**Library-matched small molecules in methanol extracts of Bacillus subtilis cells grown in LB broth**

Cultures of Bacillus subtilis were grown in LB broth, harvested by centrifugation, and the cell pellets were extracted with cold methanol for untargeted LC-MS/MS in positive ion mode. The strains included an onion-rhizosphere isolate, ALBA01, before and after co-culture with the pink-root fungus Setophoma terrestris, as well as a laboratory strain and its surfactin-deficient srfAA mutant. Compounds were named by matching fragment spectra to reference libraries, so only a small share of the metabolites present get a name.

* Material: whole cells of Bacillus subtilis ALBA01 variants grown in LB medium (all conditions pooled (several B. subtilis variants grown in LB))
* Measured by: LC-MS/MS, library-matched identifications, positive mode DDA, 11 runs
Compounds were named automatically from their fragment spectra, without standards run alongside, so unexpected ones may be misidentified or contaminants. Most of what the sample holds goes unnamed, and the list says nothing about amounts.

{"molecule": "cyclo(Tyr-Pro)", "runs found in": "11/11"}
{"molecule": "Tyrosyl-proline", "runs found in": "11/11"}
{"molecule": "C10:0 N-Acyl arginine", "runs found in": "6/11"}

Cyclo(Tyr-Pro) is a diketopiperazine made by many bacteria, including Bacillus species, and was matched in every run. The linear dipeptide tyrosyl-proline may partly come from peptides in the tryptone of the medium rather than from the cells. An N-decanoyl arginine, a fatty-acylated amino acid, was also matched.